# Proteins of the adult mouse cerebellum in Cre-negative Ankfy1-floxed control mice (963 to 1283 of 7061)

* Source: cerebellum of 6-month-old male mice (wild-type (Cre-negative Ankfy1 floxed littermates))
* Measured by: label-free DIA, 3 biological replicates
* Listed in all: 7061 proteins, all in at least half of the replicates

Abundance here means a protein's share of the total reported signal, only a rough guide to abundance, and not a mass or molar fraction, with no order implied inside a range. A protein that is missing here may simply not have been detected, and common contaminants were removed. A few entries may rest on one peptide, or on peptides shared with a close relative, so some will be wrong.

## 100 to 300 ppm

* Abhd16a
* Acaa2
* Acat2
* Acly
* Agk
* Aifm1
* Anxa7
* Atp8a1
* Blvra
* Bri3bp
* Camk2g
* Capns1
* Cbx3
* Cdc37
* Cnrip1
* Cntn2
* Coasy
* Copa
* Cops3
* Crkl
* Cstb
* Cyb5a
* Ddb1
* Ddost
* Diras2
* Dlg4
* Dnajc6
* Dnpep
* Dpysl3
* Eif4a1
* Eif4g2
* Emb
* Eml1
* Ensa
* Epb41
* Epb41l2
* Ermn
* Fah
* Fam98b
* Fasn
* Fbll1
* Fgf1
* G6pdx
* Gdpd1
* Glrx3
* Gnaz
* Gps1
* Hnrnph2
* Hsbp1
* Hsd11b1
* Hyou1
* Ilf2
* Kiaa1671
* Klc1
* L1cam
* Lamp1
* Lgi3
* Magoh
* Map2k1
* Map7d1
* Mapk3
* Me1
* Mobp
* Mpp3
* Mtarc2
* Mtdh
* Nae1
* Nap1l4
* Ndrg1
* Ndrg4
* Ndufb1
* Nipsnap1
* Opa3
* Osbpl1a
* Pa2g4
* Pacs1
* Paics
* Pals2
* Pclo
* Pcyox1l
* Pcyt2
* Pfas
* Pitpnm1
* Ppid
* Ppme1
* Prkar2a
* Prkcb
* Prkcsh
* Prpf19
* Psmb4
* Psmc3
* Puf60
* Rad23a
* Rbm14
* Rnpep
* Rpl18a
* Rpl23a
* Rpl31
* Rpl9
* Rps15a
* Rps6ka1
* Scai
* Setd7
* Sgip1
* Sgta
* Shmt2
* Slc1a4
* Slc25a1
* Slc2a3
* Slc6a11
* Slc8a2
* Snrpb
* Srcin1
* Tiprl
* Tomm40
* Trim28
* Tspan2
* Txnrd1
* Usp14
* Vapb
* Vps26a
* Wdr37
* Yars1

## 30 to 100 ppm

* Aamdc
* Abcd3
* Abhd12
* Acad9
* Acadsb
* Adam23
* Ajm1
* Ak2
* Aldh3a2
* Ap3b2
* Api5
* Apmap
* Apod
* Arcn1
* Arhgap26
* Arl6ip1
* Arl6ip5
* Arpin
* Atl2
* Bcat1
* Bphl
* Btbd17
* Cacna2d2
* Calu
* Carhsp1
* Ccar2
* Ccdc186
* Cdc42ep4
* Cds2
* Clasp2
* Comtd1
* Coro1b
* Cpsf6
* Crk
* Cse1l
* Ctnna2
* Ctnnb1
* Cyb5r1
* Cygb
* Dcps
* Dctn1
* Ddx1
* Ddx17
* Dek
* Dgkz
* Dhx15
* Diras1
* Dmd
* Dmxl2
* Dync1li1
* Echdc1
* Eif2s1
* Eif3f
* Eif4h
* Elavl3
* Enpp6
* Ephx1
* Epn1
* Erc1
* Erp44
* Exog
* Fahd2a
* Fam131b
* Fdps
* Fkbp3
* Fyn
* Gars1
* Gas7
* Gk
* Glyr1
* Gnai1
* Gnb4
* Gng13
* Gnpda2
* Gpx1
* H3-5
* Hepacam
* Hm13
* Hnrnpf
* Hnrnpll
* Hook3
* Hsd17b12
* Hsph1
* Ilf3
* Inpp4a
* Iqsec1
* Kcna1
* Kgd4
* Kif1a
* Lamtor3
* Lancl2
* Letm1
* Lnpk
* Lonp1
* Lrrc59
* Lsm3
* Lypla1
* Lypla2
* Mad1l1
* Maged1
* Maob
* Map1lc3b
* Map2k2
* Mccc1
* Mlf2
* Mvp
* Napg
* Ncan
* Nckipsd
* Nif3l1
* Nlgn2
* Nova1
* Nqo1
* Nudt2
* Ogt
* Pacsin2
* Pcca
* Pcp2
* Pdia6
* Pfdn2
* Pgm2l1
* Pin1
* Ppa2
* Ppm1a
* Ppp1ca
* Prune1
* Prune2
* Psma2
* Psma6
* Psmb7
* Psmc1
* Psmc2
* Psmd11
* Psmd13
* Psmd5
* Psmd7
* Pspc1
* Ptpra
* Rab31
* Rab5b
* Rad21
* Rap2a
* Rbm8a
* Rcc2
* Rdx
* Rhot1
* Rnps1
* Rpl19
* Rpl3
* Rpl37a
* Rpn2
* Rps10
* Rps12
* Rps16
* Rps6ka5
* RTRAF
* Sacm1l
* Sarnp
* Sars1
* Sccpdh
* Scrn3
* Selenbp1
* Selenom
* Serbp1
* Serpinb1a
* Sf3b3
* Sh3gl1
* Shisa6
* Slc16a1
* Slc6a1
* Slc6a17
* Snx27
* Snx3
* Srsf4
* Stard10
* Stim1
* Sugp2
* Tcf4
* Thop1
* Thrap3
* Tial1
* Tnc
* Tsc22d1
* Txnl1
* Ube2i
* Ufc1
* Ugp2
* Uhrf2
* Unc13a
* Usp7
* Vps29
* Vps36
* Vta1
* Vwa8
* Wasl
* Wbp2
* Wdr81
* Znf207